== Equus caballus Isoform of A0A3Q2H0G9, NCK associated protein 5 (NCKAP5) [A0A3Q2HZE0] ==

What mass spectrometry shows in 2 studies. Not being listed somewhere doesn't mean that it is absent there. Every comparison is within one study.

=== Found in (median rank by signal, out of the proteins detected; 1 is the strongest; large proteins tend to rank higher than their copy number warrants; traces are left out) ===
- right atrium | #470 of 3000 (1 study)
- left ventricle | #580 of 2700 (1 study)
- left atrium | #750 of 2800 (2 studies, 540 to 960)